## Zg16 (Zymogen granule membrane protein 16) in Rattus norvegicus

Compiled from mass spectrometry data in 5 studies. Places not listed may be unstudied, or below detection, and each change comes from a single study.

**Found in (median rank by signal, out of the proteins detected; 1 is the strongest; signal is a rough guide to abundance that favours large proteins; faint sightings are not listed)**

  intestinal fluid; rank 93 of 480 (1 study)
  colon; rank 410 of 1800 (1 study)
  kidney; rank 3400 of 7600 (2 studies, 2900 to 3800)

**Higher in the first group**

  bile acid diet (1% w/w, 10 days) vs control diet, in colonic epithelial cells isolated from male Wistar Munich rats: 1.6-fold (n=5)